**Rattus norvegicus Mrpl10 – Large ribosomal subunit protein uL10m [P0C2C4]**

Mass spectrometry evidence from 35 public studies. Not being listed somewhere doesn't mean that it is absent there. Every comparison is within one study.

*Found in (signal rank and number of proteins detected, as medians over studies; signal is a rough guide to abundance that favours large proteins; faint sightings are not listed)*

* atrial cardiomyocytes [#290 of 4400 (1 study)]
* left ventricle [#1500 of 5400 (1 study)]
* right ventricle [#1500 of 5300 (1 study)]
* RCS cells [#1200 of 3400 (1 study)]
* cardiomyocytes [#1200 of 3000 (1 study)]
* liver [#1600 of 4100 (3 studies, 1500 to 3900)]
* heart left ventricle [#1600 of 3400 (3 studies, 1500 to 1800)]
* heart ventricle [#1300 of 2100 (1 study)]
* heart [#1900 of 4400 (7 studies, 1200 to 2700)]
* INS-1 832/13 cells [#1800 of 3200 (1 study)]
* left atrium [#2600 of 5600 (1 study)]
* INS-1E cells [#3500 of 10000 (1 study)]
* right atrium [#2700 of 5700 (1 study)]
* cardiac fibroblasts [#1900 of 2800 (1 study)]
* kidney [#2900 of 6200 (4 studies, 1700 to 3100)]
* NR8383 cells [#2200 of 3700 (2 studies, 880 to 3500)]
* kidney tubules [#2900 of 5900 (1 study)]
* glomerulus [#3400 of 6200 (1 study)]
* INS-1 cells [#3100 of 5000 (1 study)]
* cortical neurons [#3000 of 4700 (1 study)]
* spinal cord [#3500 of 5700 (2 studies, 2900 to 4100)]
* cerebellar white matter [#3200 of 4900 (1 study)]
* cultured neuronal cells [#3800 of 6300 (1 study)]
* hippocampus [#4400 of 8500 (2 studies, 3400 to 5500)]
* cerebellum molecular layer [#3500 of 5100 (1 study)]
* bone marrow mesenchymal stromal cells [#4100 of 7300 (1 study)]
* neurointermediate lobe of pituitary [#4500 of 6800 (1 study)]

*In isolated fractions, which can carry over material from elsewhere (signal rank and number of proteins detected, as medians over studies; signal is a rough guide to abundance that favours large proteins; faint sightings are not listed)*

* INS-1E cells, membranes [#1400 of 9300 (1 study)]
* liver, microsomes [#1500 of 5400 (1 study)]

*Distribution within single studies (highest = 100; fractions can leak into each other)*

* right ventricle 100, left ventricle 99, left atrium 32, right atrium 28
* fractions of INS-1E cells: membranes 100, nucleus 43, whole 31

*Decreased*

* morphine (10 mg/kg daily, 10 days) vs saline control [liver microsomal fraction of adult male Wistar rats]: 2.9-fold (n=3)

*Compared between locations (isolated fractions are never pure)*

* cardiac fibroblasts vs cardiomyocytes [Rattus norvegicus]: 2.2-fold lower (n=3)
* membrane fraction vs total lysate [Rattus norvegicus INS-1E cells]: 2.7-fold higher (n=3)
* left atrium vs left ventricle [heart tissue of rats]: 3.1-fold lower (n=3)
* lung vs kidney [Rattus norvegicus]: 3-fold lower (n=4)
* right atrium vs right ventricle [heart tissue of rats]: 3.5-fold lower (n=3)